**Immunoglobulin kappa chain variable 9-124 (Igkv9-124), Mus musculus**

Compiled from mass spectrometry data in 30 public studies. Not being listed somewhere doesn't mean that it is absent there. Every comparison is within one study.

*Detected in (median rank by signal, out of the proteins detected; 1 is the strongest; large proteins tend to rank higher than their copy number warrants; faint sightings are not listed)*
blood plasma: rank 140 of 390 (8 studies, middle half 120 to 170)
feces (Mus musculus with microbial community): rank 97 of 170 (1 study)
afferent mesenteric lymph: rank 140 of 330 (1 study)
blood plasma (Mus musculus with Candida albicans): rank 170 of 450 (1 study)
bloodstream-form parasites (Trypanosoma brucei brucei with Mus musculus): rank 630 of 5300 (1 study)
efferent mesenteric lymph: rank 160 of 350 (1 study)
synovial fluid: rank 710 of 2000 (1 study)
cerebrospinal fluid: rank 790 of 1600 (2 studies, 630 to 940)
splenic red pulp macrophages: rank 2700 of 6400 (1 study)
thoracic aorta: rank 3000 of 7900 (1 study)
intestine: rank 3400 of 7800 (2 studies, 2500 to 4300)
colon: rank 3400 of 7500 (1 study)
intestinal epithelial cells: rank 3400 of 7300 (1 study)
lung: rank 3200 of 6300 (3 studies, 1800 to 4300)
kidney: rank 3400 of 6100 (2 studies, 2200 to 4600)
glomerulus: rank 3800 of 7400 (2 studies, 2600 to 5000)
skeletal muscle: rank 3000 of 4600 (1 study)
heart: rank 3400 of 5700 (2 studies, 2800 to 4100)
liver: rank 4100 of 6500 (2 studies, 3600 to 4500)
stomach: rank 4600 of 7700 (1 study)
kidney glomerulus: rank 5600 of 8800 (1 study)

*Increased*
blood plasma of C57BL/6 (Black) mice | 12 days after Trypanosoma brucei brucei infection vs before infection, in control Black mice | 28-fold (n=3)
blood plasma of haptoglobin-knockout mice | 12 days after Trypanosoma brucei brucei infection vs before infection, in haptoglobin-knockout mice | 18-fold (n=3)
spleen of C57BL/6J mice | 4 weeks vs 1 week of age | 4.9-fold (n=10)

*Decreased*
blood plasma of C57BL/6 (Black) mice | 5 days after Trypanosoma brucei brucei infection vs before infection, in control Black mice | 3.5-fold (n=4)
cerebrospinal fluid of 3-month-old C57BL/6J mice | pexidartinib (PLX3397) microglia depletion vs untreated control | 1.9-fold (n=9)
faeces of mice | 2'-fucosyllactose supplementation vs none, both on a high-fat diet | 2.7-fold (n=9)
livers of adult female mice after 24 h fasting | hepatocyte Tsc1 knockout with RagA GTP vs wild type | 1.3-fold (n=4)

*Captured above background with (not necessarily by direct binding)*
immunoprecipitates from wild-type E16.5 foetal testes of mice | anti-TPR IP vs control rabbit serum IP | 2.5-fold (n=3)
anti-human alpha-1 antitrypsin immunoprecipitates from livers of male C57BL/6J mice | anti-Z-AAT immunoprecipitation in PiZ mice vs in wild-type mice | 4.7-fold (n=4)